Title: REX3 RNA exonuclease 3, Saccharomyces cerevisiae [Q12090]

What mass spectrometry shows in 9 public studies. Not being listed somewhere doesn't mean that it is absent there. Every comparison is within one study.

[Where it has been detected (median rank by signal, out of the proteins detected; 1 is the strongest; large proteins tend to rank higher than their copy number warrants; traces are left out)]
  cultured cells [rank 2000 of 4000 (6 studies, 560 to 3100)]

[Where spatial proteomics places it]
  nucleus [yeast cells]

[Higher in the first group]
  wild-type Saccharomyces cerevisiae cells grown in SCD medium; tunicamycin (4 h) vs untreated, in rpn4 deletion cells: 1.8× (n=4)

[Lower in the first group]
  Saccharomyces cerevisiae chemostat cultures at dilution rate 0.2 per hour; nitrogen limitation (C/N 50) vs carbon limitation: 1.4× (n=2)
  clarified lysate of Saccharomyces cerevisiae BY4742 cells from log-phase culture; desiccated and rehydrated soluble fraction vs total lysate: 1.6× (n=3)